Nfia – Nuclear factor 1 A-type, Rattus norvegicus [P09414]

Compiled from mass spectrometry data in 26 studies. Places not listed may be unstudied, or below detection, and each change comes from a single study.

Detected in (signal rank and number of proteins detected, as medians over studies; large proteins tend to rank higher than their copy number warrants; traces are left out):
* submandibular gland [no. 650 of 4700 (1 study)]
* ependymal cells [no. 480 of 1100 (1 study)]
* liver [no. 1600 of 3100 (6 studies, 1000 to 3900)]
* lung [no. 2400 of 6400 (2 studies, 1600 to 3300)]
* heart left ventricle [no. 1800 of 3300 (1 study)]
* INS-1 832/13 cells [no. 2000 of 3200 (1 study)]
* kidney [no. 3100 of 7600 (2 studies, 1400 to 4800)]
* heart [no. 3000 of 6400 (3 studies, 2700 to 3800)]
* cerebellum molecular layer [no. 2800 of 5100 (1 study)]
* hippocampus [no. 3400 of 7300 (2 studies, 3300 to 3500)]
* cardiomyocytes [no. 3000 of 5500 (1 study)]
* trigeminal ganglion [no. 3100 of 4800 (1 study)]
* right atrium [no. 3400 of 5700 (1 study)]
* left atrium [no. 3500 of 5600 (1 study)]
* cerebellar white matter [no. 3400 of 4900 (1 study)]
* right ventricle [no. 3600 of 5300 (1 study)]
* glomerulus [no. 4100 of 6200 (1 study)]
* neurointermediate lobe of pituitary [no. 4500 of 6800 (1 study)]
* bone marrow mesenchymal stromal cells [no. 5100 of 7300 (1 study)]

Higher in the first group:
* morphine (10 mg/kg daily, 10 days) vs saline control, in liver microsomal fraction of adult male Wistar rats: 1.8x (n=3)

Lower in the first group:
* angiotumoroid (tumor cells plus microvascular fragments) vs microvascular fragment spheroid, in angiotumoroids of primary rat breast tumor cells co-cultured with adipose-derived microvascular fragments in low-attachment culture vs spheroids of rat adipose-derived microvascular fragments grown in low-attachment culture: 3.5x (n=4)

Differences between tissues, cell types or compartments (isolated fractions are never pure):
* left atrium vs left ventricle, in heart tissue of rats: 2.2x higher (n=3)
* skeletal muscle vs heart, in Rattus norvegicus: 3.9x higher (n=8, technical repeats)